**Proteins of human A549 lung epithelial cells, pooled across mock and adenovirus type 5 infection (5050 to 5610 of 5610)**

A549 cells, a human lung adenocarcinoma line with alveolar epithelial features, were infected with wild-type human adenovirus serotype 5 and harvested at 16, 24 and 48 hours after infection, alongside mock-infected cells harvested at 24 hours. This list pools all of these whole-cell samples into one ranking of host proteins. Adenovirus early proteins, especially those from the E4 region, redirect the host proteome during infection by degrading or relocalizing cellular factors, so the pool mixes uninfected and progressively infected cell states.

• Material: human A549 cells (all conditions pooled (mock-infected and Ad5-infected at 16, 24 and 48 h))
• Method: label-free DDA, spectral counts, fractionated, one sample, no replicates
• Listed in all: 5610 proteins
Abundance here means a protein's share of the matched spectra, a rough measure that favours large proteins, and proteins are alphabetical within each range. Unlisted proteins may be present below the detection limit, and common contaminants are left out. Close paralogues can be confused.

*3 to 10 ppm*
• ABHD16A Phosphatidylserine lipase ABHD16A
• ABHD17B Alpha/beta hydrolase domain-containing protein 17B
• ABHD6 Monoacylglycerol lipase ABHD6
• ACAD11 Acyl-CoA dehydrogenase family member 11
• ACOT1 Acyl-coenzyme A thioesterase 1
• ACSM3 Acyl-coenzyme A synthetase ACSM3, mitochondrial
• ACTR5 Actin-related protein 5
• ADAM15 Disintegrin and metalloproteinase domain-containing protein 15
• ADCY6 Adenylate cyclase type 6
• ADCY9 Adenylate cyclase type 9
• ADD3 Gamma-adducin
• ADGRG6 Adhesion G-protein coupled receptor G6
• AEBP2 Zinc finger protein AEBP2
• AGFG2 Arf-GAP domain and FG repeat-containing protein 2
• AGGF1 Angiogenic factor with G patch and FHA domains 1
• AGO1 Protein argonaute-1
• AGPAT1 1-acyl-sn-glycerol-3-phosphate acyltransferase alpha
• AGPAT2 1-acyl-sn-glycerol-3-phosphate acyltransferase beta
• ALAD Delta-aminolevulinic acid dehydratase
• ALDH1L2 Mitochondrial 10-formyltetrahydrofolate dehydrogenase
• ALG13 UDP-N-acetylglucosamine transferase subunit ALG13
• ALG3 Dol-P-Man:Man(5)GlcNAc(2)-PP-Dol alpha-1,3-mannosyltransferase
• ALG9 Alpha-1,2-mannosyltransferase ALG9
• ANKZF1 tRNA endonuclease ANKZF1
• AP1S3 AP-1 complex subunit sigma-3
• APAF1 Apoptotic protease-activating factor 1
• ARHGAP11A Rho GTPase-activating protein 11A
• ARHGAP18 Rho GTPase-activating protein 18
• ARHGEF40 Rho guanine nucleotide exchange factor 40
• ARID4B AT-rich interactive domain-containing protein 4B
• ARIH2 E3 ubiquitin-protein ligase ARIH2
• ASMTL Probable bifunctional dTTP/UTP pyrophosphatase/methyltransferase protein
• ATAD3B ATPase family AAA domain-containing protein 3B
• ATF2 Cyclic AMP-dependent transcription factor ATF-2
• ATF7 Cyclic AMP-dependent transcription factor ATF-7
• ATG2A Autophagy-related protein 2 homolog A
• ATG2B Autophagy-related protein 2 homolog B
• ATG4C Cysteine protease ATG4C
• ATP1A3 Sodium/potassium-transporting ATPase subunit alpha-3
• ATP2B2 Plasma membrane calcium-transporting ATPase 2
• AUH Methylglutaconyl-CoA hydratase, mitochondrial
• BAIAP2 BAR/IMD domain-containing adapter protein 2
• BAZ2B Bromodomain adjacent to zinc finger domain protein 2B
• BCL9L B-cell CLL/lymphoma 9-like protein
• BDH2 Dehydrogenase/reductase SDR family member 6
• BLTP2 Bridge-like lipid transfer protein family member 2
• BOLA3 BolA-like protein 3
• BRD1 Bromodomain-containing protein 1
• BRD9 Bromodomain-containing protein 9
• BUD13 BUD13 homolog
• C18orf21 UPF0711 protein C18orf21
• C2orf76 UPF0538 protein C2orf76
• CA8 Carbonic anhydrase-related protein
• CACTIN Splicing factor Cactin
• CAMK1 Calcium/calmodulin-dependent protein kinase type 1
• CBR4 3-oxoacyl-[acyl-carrier-protein] reductase
• CCDC102A Coiled-coil domain-containing protein 102A
• CCDC127 Coiled-coil domain-containing protein 127
• CCDC77 Coiled-coil domain-containing protein 77
• CCDC9 Coiled-coil domain-containing protein 9
• CCNA2 Cyclin-A2
• CCNL2 Cyclin-L2
• CD276 CD276 antigen
• CDC20 Cell division cycle protein 20 homolog
• CDC37L1 Hsp90 co-chaperone Cdc37-like 1
• CDC42BPA Serine/threonine-protein kinase MRCK alpha
• CDCA3 Cell division cycle-associated protein 3
• CDCA7L Cell division cycle-associated 7-like protein
• CDH1 Cadherin-1
• CDH4 Cadherin-4
• CDK4 Cyclin-dependent kinase 4
• CDK8 Cyclin-dependent kinase 8
• CDR2 Cerebellar degeneration-related protein 2
• CDR2L Cerebellar degeneration-related protein 2-like
• CENPK Centromere protein K
• CHEK1 Serine/threonine-protein kinase Chk1
• CHPF2 Chondroitin sulfate glucuronyltransferase
• CIR1 Corepressor interacting with RBPJ 1
• CLCN3 H(+)/Cl(-) exchange transporter 3
• CLK1 Dual specificity protein kinase CLK1
• CLSTN1 Calsyntenin-1
• CNNM1 Metal transporter CNNM1
• CNNM4 Metal transporter CNNM4
• CNOT6L CCR4-NOT transcription complex subunit 6-like
• CNPY4 Protein canopy homolog 4
• CNTNAP3B Contactin-associated protein-like 3B
• COL4A2 Collagen alpha-2(IV) chain
• COL5A2 Collagen alpha-2(V) chain
• COQ3 Ubiquinone biosynthesis O-methyltransferase, mitochondrial
• COQ7 NADPH-dependent 3-demethoxyubiquinone 3-hydroxylase, mitochondrial
• CORO1A Coronin-1A
• COX16 Cytochrome c oxidase assembly protein COX16 homolog, mitochondrial
• COX19 Cytochrome c oxidase assembly protein COX19
• CRIM1 Cysteine-rich motor neuron 1 protein
• CRYBG3 Very large A-kinase anchor protein
• CST3 Cystatin-C
• CTU2 Cytoplasmic tRNA 2-thiolation protein 2
• CYHR1 Cysteine and histidine-rich protein 1
• DBR1 Lariat debranching enzyme
• DCAF8 DDB1- and CUL4-associated factor 8
• DCDC2 Doublecortin domain-containing protein 2
• DCUN1D3 DCN1-like protein 3
• DDX59 Probable ATP-dependent RNA helicase DDX59
• DDX60 Probable ATP-dependent RNA helicase DDX60
• DES Desmin
• DGUOK Deoxyguanosine kinase, mitochondrial
• DHRS1 Dehydrogenase/reductase SDR family member 1
• DIPK2A Divergent protein kinase domain 2A
• DNAH7 Dynein axonemal heavy chain 7
• DNAJB14 DnaJ homolog subfamily B member 14
• DNAJC5 DnaJ homolog subfamily C member 5
• DNM3 Dynamin-3
• DNMT3A DNA (cytosine-5)-methyltransferase 3A
• DOCK6 Dedicator of cytokinesis protein 6
• DSCC1 Sister chromatid cohesion protein DCC1
• DTNB Dystrobrevin beta
• DTWD2 tRNA-uridine aminocarboxypropyltransferase 2
• DTX3L E3 ubiquitin-protein ligase DTX3L
• DUSP11 RNA/RNP complex-1-interacting phosphatase
• DYNC2H1 Cytoplasmic dynein 2 heavy chain 1
• EEF1AKMT4 EEF1A lysine methyltransferase 4
• EIF1AD Probable RNA-binding protein EIF1AD
• ELL RNA polymerase II elongation factor ELL
• ELP4 Elongator complex protein 4
• ENGASE Cytosolic endo-beta-N-acetylglucosaminidase
• ENOSF1 Mitochondrial enolase superfamily member 1
• EPB41 Protein 4.1
• ERCC1 DNA excision repair protein ERCC-1
• ESCO2 N-acetyltransferase ESCO2
• ESS2 Splicing factor ESS-2 homolog
• EXT2 Exostosin-2
• FAM111B Serine protease FAM111B
• FAM177A1 Protein FAM177A1
• FAM241B Protein FAM241B
• FAM3A Protein FAM3A
• FARS2 Phenylalanine--tRNA ligase, mitochondrial
• FAT3 Protocadherin Fat 3
• FBXO38 F-box only protein 38
• FCHO2 F-BAR domain only protein 2
• FKBP7 Peptidyl-prolyl cis-trans isomerase FKBP7
• FLVCR1 Choline/ethanolamine transporter FLVCR1
• FMC1 Protein FMC1 homolog
• FN1 Fibronectin
• FNBP1L Formin-binding protein 1-like
• GALK2 N-acetylgalactosamine kinase
• GALT Galactose-1-phosphate uridylyltransferase
• GCNT3 Beta-1,3-galactosyl-O-glycosyl-glycoprotein beta-1,6-N-acetylglucosaminyltransferase 3
• GCOM2 Putative GRINL1B complex locus protein 2
• GEN1 Flap endonuclease GEN homolog 1
• GGA3 ADP-ribosylation factor-binding protein GGA3
• GGPS1 Geranylgeranyl pyrophosphate synthase
• GIGYF1 GRB10-interacting GYF protein 1
• GNB1L Guanine nucleotide-binding protein subunit beta-like protein 1
• GNL1 Guanine nucleotide-binding protein-like 1
• GORASP1 Golgi reassembly-stacking protein 1
• GPAA1 GPI-anchor transamidase component GPAA1
• GPATCH1 G patch domain-containing protein 1
• GPC6 Glypican-6
• GPRASP2 G-protein coupled receptor-associated sorting protein 2
• GPRC5C G-protein coupled receptor family C group 5 member C
• GUK1 Guanylate kinase
• GZF1 GDNF-inducible zinc finger protein 1
• HDHD2 Haloacid dehalogenase-like hydrolase domain-containing protein 2
• HDHD3 Haloacid dehalogenase-like hydrolase domain-containing protein 3
• HELZ Probable helicase with zinc finger domain
• HEMK2 Methyltransferase HEMK2
• HERPUD1 Homocysteine-responsive endoplasmic reticulum-resident ubiquitin-like domain member 1 protein
• HIF1AN Hypoxia-inducible factor 1-alpha inhibitor
• HOOK2 Protein Hook homolog 2
• IBTK Inhibitor of Bruton tyrosine kinase
• ICE1 Little elongation complex subunit 1
• IFT122 Intraflagellar transport protein 122 homolog
• IFT172 Intraflagellar transport protein 172 homolog
• INPP4A Inositol polyphosphate-4-phosphatase type I A
• ISG15 Ubiquitin-like protein ISG15
• JADE3 Protein Jade-3
• JAK3 Tyrosine-protein kinase JAK3
• KAT2A Histone acetyltransferase KAT2A
• KATNBL1 KATNB1-like protein 1
• KBTBD4 Kelch repeat and BTB domain-containing protein 4
• KCNN4 Intermediate conductance calcium-activated potassium channel protein 4
• KCTD10 BTB/POZ domain-containing adapter for CUL3-mediated RhoA degradation protein 3
• KDM1B Lysine-specific histone demethylase 2
• KDM3A Lysine-specific demethylase 3A
• KDM5C Lysine-specific demethylase 5C
• KIF15 Kinesin-like protein KIF15
• KIF1C Kinesin-like protein KIF1C
• KIF20B Kinesin-like protein KIF20B
• KIRREL1 Kin of IRRE-like protein 1
• KLHDC2 Kelch domain-containing protein 2
• KMT2D Histone-lysine N-methyltransferase 2D
• L1RE1 LINE-1 retrotransposable element ORF1 protein
• L3MBTL2 Lethal(3)malignant brain tumor-like protein 2
• LAMB2 Laminin subunit beta-2
• LIN52 Protein lin-52 homolog
• LPCAT4 Lysophospholipid acyltransferase LPCAT4
• LRCH4 Leucine-rich repeat and calponin homology domain-containing protein 4
• LZTFL1 Leucine zipper transcription factor-like protein 1
• MACROD1 ADP-ribose glycohydrolase MACROD1
• MAF1 Repressor of RNA polymerase III transcription MAF1 homolog
• MAN1A2 Mannosyl-oligosaccharide 1,2-alpha-mannosidase IB
• MAN2C1 Alpha-mannosidase 2C1
• MANBAL Protein MANBAL
• MAP2K6 Dual specificity mitogen-activated protein kinase kinase 6
• MAU2 MAU2 chromatid cohesion factor homolog
• MCUB Calcium uniporter regulatory subunit MCUb, mitochondrial
• MEAF6 Chromatin modification-related protein MEAF6
• MED16 Mediator of RNA polymerase II transcription subunit 16
• MELTF Melanotransferrin
• MICAL3 [F-actin]-monooxygenase MICAL3
• MID1IP1 Mid1-interacting protein 1
• MIDEAS Mitotic deacetylase-associated SANT domain protein
• MLLT11 Protein AF1q
• MLST8 Target of rapamycin complex subunit LST8
• MPP2 MAGUK p55 subfamily member 2
• MRPS11 Small ribosomal subunit protein uS11m
• MTERF4 Transcription termination factor 4, mitochondrial
• MTMR10 Myotubularin-related protein 10
• MVD Diphosphomevalonate decarboxylase
• MYH11 Myosin-11
• MYL6B Myosin light chain 6B
• NCOA2 Nuclear receptor coactivator 2
• NDC80 Kinetochore protein NDC80 homolog
• NEDD4L E3 ubiquitin-protein ligase NEDD4-like
• NEMP1 Nuclear envelope integral membrane protein 1
• NFIB Nuclear factor 1 B-type
• NGLY1 Peptide-N(4)-(N-acetyl-beta-glucosaminyl)asparagine amidase
• NLRX1 NLR family member X1
• NUP42 Nucleoporin NUP42
• NUSAP1 Nucleolar and spindle-associated protein 1
• NXT2 NTF2-related export protein 2
• OARD1 ADP-ribose glycohydrolase OARD1
• ODF2 Outer dense fiber protein 2
• ORMDL3 ORM1-like protein 3
• OSBPL3 Oxysterol-binding protein-related protein 3
• OTUD5 OTU domain-containing protein 5
• OXCT1 Succinyl-CoA:3-ketoacid coenzyme A transferase 1, mitochondrial
• OXNAD1 Oxidoreductase NAD-binding domain-containing protein 1
• OXR1 Oxidation resistance protein 1
• PANX1 Pannexin-1
• PARG Poly(ADP-ribose) glycohydrolase
• PATZ1 POZ-, AT hook-, and zinc finger-containing protein 1
• PAXX Protein PAXX
• PCNT Pericentrin
• PDCD4 Programmed cell death protein 4
• PDE1C Dual specificity calcium/calmodulin-dependent 3',5'-cyclic nucleotide phosphodiesterase 1C
• PDK3 [Pyruvate dehydrogenase (acetyl-transferring)] kinase isozyme 3, mitochondrial
• PDSS1 All trans-polyprenyl-diphosphate synthase PDSS1
• PGS1 CDP-diacylglycerol--glycerol-3-phosphate 3-phosphatidyltransferase, mitochondrial
• PHLDA2 Pleckstrin homology-like domain family A member 2
• PHYH Phytanoyl-CoA dioxygenase, peroxisomal
• PIP4K2B Phosphatidylinositol 5-phosphate 4-kinase type-2 beta
• PKMYT1 Membrane-associated tyrosine- and threonine-specific cdc2-inhibitory kinase
• PLCG1 1-phosphatidylinositol 4,5-bisphosphate phosphodiesterase gamma-1
• PLEKHA6 Pleckstrin homology domain-containing family A member 6
• PLPP3 Phospholipid phosphatase 3
• PMF1 Polyamine-modulated factor 1
• PNISR Arginine/serine-rich protein PNISR
• POFUT2 GDP-fucose protein O-fucosyltransferase 2
• POGLUT2 Protein O-glucosyltransferase 2
• POLG DNA polymerase subunit gamma-1
• POLR2F DNA-directed RNA polymerases I, II, and III subunit RPABC2
• POLR3D DNA-directed RNA polymerase III subunit RPC4
• PPP1R21 Protein phosphatase 1 regulatory subunit 21
• PPP1R2B Protein phosphatase inhibitor 2 family member B
• PPP1R9A Neurabin-1
• PPP2R5A Serine/threonine-protein phosphatase 2A 56 kDa regulatory subunit alpha isoform
• PPP3CB Serine/threonine-protein phosphatase 2B catalytic subunit beta isoform
• PPP3R1 Calcineurin subunit B type 1
• PRAME Melanoma antigen preferentially expressed in tumors
• PRKAR1B cAMP-dependent protein kinase type I-beta regulatory subunit
• PRKD1 Serine/threonine-protein kinase D1
• PTCD2 Pentatricopeptide repeat-containing protein 2, mitochondrial
• PTPN6 Tyrosine-protein phosphatase non-receptor type 6
• PTPRK Receptor-type tyrosine-protein phosphatase kappa
• PTPRM Receptor-type tyrosine-protein phosphatase mu
• RAB24 Ras-related protein Rab-24
• RAB43 Ras-related protein Rab-43
• RABEPK Rab9 effector protein with kelch motifs
• RAD23A UV excision repair protein RAD23 homolog A
• RASA1 Ras GTPase-activating protein 1
• RASA2 Ras GTPase-activating protein 2
• RASA3 Ras GTPase-activating protein 3
• RASEF Ras and EF-hand domain-containing protein
• RBM33 RNA-binding protein 33
• RBM4B RNA-binding protein 4B
• RCCD1 RCC1 domain-containing protein 1
• REPS1 RalBP1-associated Eps domain-containing protein 1
• RHBDF2 Inactive rhomboid protein 2
• RIGI Antiviral innate immune response receptor RIG-I
• RIPK2 Receptor-interacting serine/threonine-protein kinase 2
• RMC1 Regulator of MON1-CCZ1 complex
• RNF17 RING finger protein 17
• RNF187 E3 ubiquitin-protein ligase RNF187
• ROBO1 Roundabout homolog 1
• ROR1 Inactive tyrosine-protein kinase transmembrane receptor ROR1
• RPAP1 RNA polymerase II-associated protein 1
• RPS4Y2 Small ribosomal subunit protein eS4, Y isoform 2
• RPS6KA4 Ribosomal protein S6 kinase alpha-4
• RSBN1 Lysine-specific demethylase 9
• SARAF Store-operated calcium entry-associated regulatory factor
• SEC22A Vesicle-trafficking protein SEC22a
• SERPINE2 Glia-derived nexin
• SETMAR Histone-lysine N-methyltransferase SETMAR
• SFXN2 Sideroflexin-2
• SH3BP4 SH3 domain-binding protein 4
• SHPRH E3 ubiquitin-protein ligase SHPRH
• SIAE Sialate O-acetylesterase
• SIRT2 NAD-dependent protein deacetylase sirtuin-2
• SLC19A1 Reduced folate transporter
• SLC23A2 Solute carrier family 23 member 2
• SLC25A15 Mitochondrial ornithine transporter 1
• SLC37A4 Glucose-6-phosphate exchanger SLC37A4
• SLC47A1 Multidrug and toxin extrusion protein 1
• SLMAP Sarcolemmal membrane-associated protein
• SMC1B Structural maintenance of chromosomes protein 1B
• SMTN Smoothelin
• SORCS2 VPS10 domain-containing receptor SorCS2
• SORT1 Sortilin
• SP110 Sp110 nuclear body protein
• SP140L Nuclear body protein SP140-like protein
• SPRYD7 SPRY domain-containing protein 7
• ST7 Suppressor of tumorigenicity 7 protein
• STARD9 StAR-related lipid transfer protein 9
• STAT5B Signal transducer and activator of transcription 5B
• STK32C Serine/threonine-protein kinase 32C
• SULT1A1 Sulfotransferase 1A1
• SUMF1 Formylglycine-generating enzyme
• SUPT3H Transcription initiation protein SPT3 homolog
• SYNJ2 Synaptojanin-2
• SYVN1 E3 ubiquitin-protein ligase synoviolin
• TAF6 Transcription initiation factor TFIID subunit 6
• TAF7 Transcription initiation factor TFIID subunit 7
• TANC1 Protein TANC1
• TAOK2 Serine/threonine-protein kinase TAO2
• TBC1D10B TBC1 domain family member 10B
• TBC1D22B TBC1 domain family member 22B
• TDRD7 Tudor domain-containing protein 7
• TEPSIN AP-4 complex accessory subunit Tepsin
• TERF1 Telomeric repeat-binding factor 1
• TFAP4 Transcription factor AP-4
• TGS1 Trimethylguanosine synthase
• TIMM17B Mitochondrial import inner membrane translocase subunit Tim17-B
• TIMP1 Metalloproteinase inhibitor 1
• TIMP2 Metalloproteinase inhibitor 2
• TJAP1 Tight junction-associated protein 1
• TMEM177 Transmembrane protein 177
• TMEM237 Transmembrane protein 237
• TMEM87B Transmembrane protein 87B
• TMEM9 Proton-transporting V-type ATPase complex assembly regulator TMEM9
• TNKS Poly [ADP-ribose] polymerase tankyrase-1
• TONSL Tonsoku-like protein
• TOPBP1 DNA topoisomerase 2-binding protein 1
• TP53I11 Tumor protein p53-inducible protein 11
• TPGS1 Tubulin polyglutamylase complex subunit 1
• TRAFD1 TRAF-type zinc finger domain-containing protein 1
• TRIM11 E3 ubiquitin-protein ligase TRIM11
• TRIM24 Transcription intermediary factor 1-alpha
• TRIM26 Tripartite motif-containing protein 26
• TRIM5 Tripartite motif-containing protein 5
• TRIML2 Probable E3 ubiquitin-protein ligase TRIML2
• TRIP4 Activating signal cointegrator 1
• TRIT1 tRNA dimethylallyltransferase
• TRMT2A tRNA (uracil-5-)-methyltransferase homolog A
• TSC22D2 TSC22 domain family protein 2
• TSEN54 tRNA-splicing endonuclease subunit Sen54
• TSPAN14 Tetraspanin-14
• TSR2 Pre-rRNA-processing protein TSR2 homolog
• TTC5 Tetratricopeptide repeat protein 5
• TTN Titin
• UBE2C Ubiquitin-conjugating enzyme E2 C
• UBE2D1 Ubiquitin-conjugating enzyme E2 D1
• UBE2G1 Ubiquitin-conjugating enzyme E2 G1
• UBE3B Ubiquitin-protein ligase E3B
• UBIAD1 UbiA prenyltransferase domain-containing protein 1
• UBP1 Upstream-binding protein 1
• UBR1 E3 ubiquitin-protein ligase UBR1
• UBR3 E3 ubiquitin-protein ligase UBR3
• UBXN8 UBX domain-containing protein 8
• UNC45B Protein unc-45 homolog B
• UPF3B Regulator of nonsense transcripts 3B
• UQCC4 Ubiquinol-cytochrome c reductase complex assembly factor 4
• USP32 Ubiquitin carboxyl-terminal hydrolase 32
• UTP23 rRNA-processing protein UTP23 homolog
• VARS2 Valine--tRNA ligase, mitochondrial
• VPS26C Vacuolar protein sorting-associated protein 26C
• VPS37C Vacuolar protein sorting-associated protein 37C
• VPS39 Vam6/Vps39-like protein
• VRK3 Serine/threonine-protein kinase VRK3
• WDCP WD repeat and coiled-coil-containing protein
• WDR59 GATOR2 complex protein WDR59
• WDR7 WD repeat-containing protein 7
• WFS1 Wolframin
• WIZ Protein Wiz
• WT1 Wilms tumor protein
• XRCC3 DNA repair protein XRCC3
• ZBTB14 Zinc finger and BTB domain-containing protein 14
• ZFAND1 AN1-type zinc finger protein 1
• ZFAND6 AN1-type zinc finger protein 6
• ZFHX3 Zinc finger homeobox protein 3
• ZMYM1 Zinc finger MYM-type protein 1
• ZNF330 Zinc finger protein 330
• ZNF438 Zinc finger protein 438
• ZNF451 E3 SUMO-protein ligase ZNF451
• ZNF460 Zinc finger protein 460
• ZNF605 Zinc finger protein 605
• ZNF609 Zinc finger protein 609
• ZNF668 Zinc finger protein 668
• ZWINT Outer kinetochore KNL1 complex subunit ZWINT
• ZYG11B Protein zyg-11 homolog B

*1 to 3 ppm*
• ABCD4 Lysosomal cobalamin transporter ABCD4
• ACTR6 Actin-related protein 6
• AGPAT3 1-acyl-sn-glycerol-3-phosphate acyltransferase gamma
• AGTPBP1 Cytosolic carboxypeptidase 1
• ALG12 Dol-P-Man:Man(7)GlcNAc(2)-PP-Dol alpha-1,6-mannosyltransferase
• ANKRD2 Ankyrin repeat domain-containing protein 2
• ANTKMT Adenine nucleotide translocase lysine N-methyltransferase
• APPL2 DCC-interacting protein 13-beta
• ARAP3 Arf-GAP with Rho-GAP domain, ANK repeat and PH domain-containing protein 3
• ARHGAP29 Rho GTPase-activating protein 29
• ARHGAP39 Rho GTPase-activating protein 39
• ATAD2B ATPase family AAA domain-containing protein 2B
• ATN1 Atrophin-1
• ATP11C Phospholipid-transporting ATPase IG
• ATRN Attractin
• AVL9 Late secretory pathway protein AVL9 homolog
• BBX HMG box transcription factor BBX
• BCL7B B-cell CLL/lymphoma 7 protein family member B
• BET1L BET1-like protein
• BLOC1S4 Biogenesis of lysosome-related organelles complex 1 subunit 4
• C19orf47 Uncharacterized protein C19orf47
• C3 Complement C3
• CARD10 Caspase recruitment domain-containing protein 10
• CCDC186 Coiled-coil domain-containing protein 186
• CCDC88C Protein Daple
• CCZ1B Vacuolar fusion protein CCZ1 homolog B
• CD70 CD70 antigen
• CDH17 Cadherin-17
• CDK5RAP2 CDK5 regulatory subunit-associated protein 2
• CENPM Centromere protein M
• CEP128 Centrosomal protein of 128 kDa
• CEP290 Centrosomal protein of 290 kDa
• CEP97 Centrosomal protein of 97 kDa
• CFAP97 Cilia- and flagella-associated protein 97
• COL7A1 Collagen alpha-1(VII) chain
• CRABP2 Cellular retinoic acid-binding protein 2
• CYP7A1 Cytochrome P450 7A1
• DCAF5 DDB1- and CUL4-associated factor 5
• DCLK2 Serine/threonine-protein kinase DCLK2
• DENND4A C-myc promoter-binding protein
• DEPDC1 DEP domain-containing protein 1A
• DHX35 Probable ATP-dependent RNA helicase DHX35
• DIPK1A Divergent protein kinase domain 1A
• DNAJC30 DnaJ homolog subfamily C member 30, mitochondrial
• DOCK11 Dedicator of cytokinesis protein 11
• DPP8 Dipeptidyl peptidase 8
• EML3 Echinoderm microtubule-associated protein-like 3
• EVPL Envoplakin
• FAM234A Protein FAM234A
• FRMD8 FERM domain-containing protein 8
• HAUS4 HAUS augmin-like complex subunit 4
• HJURP Holliday junction recognition protein
• HSP90AA4P Putative heat shock protein HSP 90-alpha A4
• IL6ST Interleukin-6 receptor subunit beta
• INPP5F Phosphatidylinositide phosphatase SAC2
• ITSN1 Intersectin-1
• KAT5 Histone acetyltransferase KAT5
• KATNB1 Katanin p80 WD40 repeat-containing subunit B1
• KDM5B Lysine-specific demethylase 5B
• KIFAP3 Kinesin-associated protein 3
• LENG1 Leukocyte receptor cluster member 1
• LSR Lipolysis-stimulated lipoprotein receptor
• MAEA E3 ubiquitin-protein transferase MAEA
• MB21D2 Nucleotidyltransferase MB21D2
• MEF2D Myocyte-specific enhancer factor 2D
• METTL5 rRNA N(6)-adenosine-methyltransferase METTL5
• MGRN1 E3 ubiquitin-protein ligase MGRN1
• MPND MPN domain-containing protein
• MSH5 MutS protein homolog 5
• MTCL2 Microtubule cross-linking factor 2
• MTMR9 Myotubularin-related protein 9
• MTO1 5-taurinomethyluridine-[tRNA] synthase subunit MTO1, mitochondrial
• MTRR Methionine synthase reductase
• MVB12B Multivesicular body subunit 12B
• MYO18B Unconventional myosin-XVIIIb
• NACC2 Nucleus accumbens-associated protein 2
• NAGA Alpha-N-acetylgalactosaminidase
• NCK1 SH2/SH3 adapter protein NCK1
• NCOA3 Nuclear receptor coactivator 3
• NDUFB6 NADH dehydrogenase [ubiquinone] 1 beta subcomplex subunit 6
• NEB Nebulin
• NEDD1 Protein NEDD1
• NEU1 Sialidase-1
• NEURL4 Neuralized-like protein 4
• NFRKB Nuclear factor related to kappa-B-binding protein
• NRBF2 Nuclear receptor-binding factor 2
• NUDT15 Nucleotide triphosphate diphosphatase NUDT15
• OPLAH 5-oxoprolinase
• PAFAH2 Platelet-activating factor acetylhydrolase 2, cytoplasmic
• PALD1 Paladin
• PARP12 Protein mono-ADP-ribosyltransferase PARP12
• PCED1B PC-esterase domain-containing protein 1B
• PEX11B Peroxisomal membrane protein 11B
• PEX26 Peroxisome assembly protein 26
• PHACTR4 Phosphatase and actin regulator 4
• PHF10 PHD finger protein 10
• PHF12 PHD finger protein 12
• PLD1 Phospholipase D1
• POGK Pogo transposable element with KRAB domain
• POLB DNA polymerase beta
• POLR3G DNA-directed RNA polymerase III subunit RPC7
• PPIL2 RING-type E3 ubiquitin-protein ligase PPIL2
• PRXL2C Peroxiredoxin-like 2C
• PTOV1 Prostate tumor-overexpressed gene 1 protein
• PUS7L Pseudouridylate synthase PUS7L
• PYGM Glycogen phosphorylase, muscle form
• RAB31 Ras-related protein Rab-31
• RAD1 Cell cycle checkpoint protein RAD1
• REEP4 Receptor expression-enhancing protein 4
• RFFL E3 ubiquitin-protein ligase rififylin
• RPS6KB1 Ribosomal protein S6 kinase beta-1
• SCRN2 Secernin-2
• SDHAF3 Succinate dehydrogenase assembly factor 3, mitochondrial
• SEMA4B Semaphorin-4B
• SEPHS2 Selenide, water dikinase 2
• SHQ1 Protein SHQ1 homolog
• SIN3B Paired amphipathic helix protein Sin3b
• SLC25A51 Mitochondrial nicotinamide adenine dinucleotide transporter SLC25A51
• SLC39A9 Zinc transporter ZIP9
• SMG5 Nonsense-mediated mRNA decay factor SMG5
• SMURF2 E3 ubiquitin-protein ligase SMURF2
• SNUPN Snurportin-1
• SNX18 Sorting nexin-18
• SNX19 Sorting nexin-19
• SNX30 Sorting nexin-30
• SOWAHC Ankyrin repeat domain-containing protein SOWAHC
• SRGAP2 SLIT-ROBO Rho GTPase-activating protein 2
• SURF2 Surfeit locus protein 2
• SYF2 Pre-mRNA-splicing factor SYF2
• TCF12 Transcription factor 12
• TEX261 Protein TEX261
• TGIF1 Homeobox protein TGIF1
• THY1 Thy-1 membrane glycoprotein
• TMEM35B Transmembrane protein 35B
• TRAPPC10 Trafficking protein particle complex subunit 10
• TRPT1 tRNA 2'-phosphotransferase 1
• TTC13 Tetratricopeptide repeat protein 13
• UBXN6 UBX domain-containing protein 6
• UCK1 Uridine-cytidine kinase 1
• USP13 Ubiquitin carboxyl-terminal hydrolase 13
• USP16 Ubiquitin carboxyl-terminal hydrolase 16
• USP33 Ubiquitin carboxyl-terminal hydrolase 33
• USP46 Ubiquitin carboxyl-terminal hydrolase 46
• WDR37 WD repeat-containing protein 37
• WWOX WW domain-containing oxidoreductase
• WWP2 NEDD4-like E3 ubiquitin-protein ligase WWP2
• YEATS2 YEATS domain-containing protein 2
• YRDC Threonylcarbamoyl-AMP synthase
• ZBED1 E3 SUMO-protein ligase ZBED1
• ZNF780A Zinc finger protein 780A
• ZNF800 Zinc finger protein 800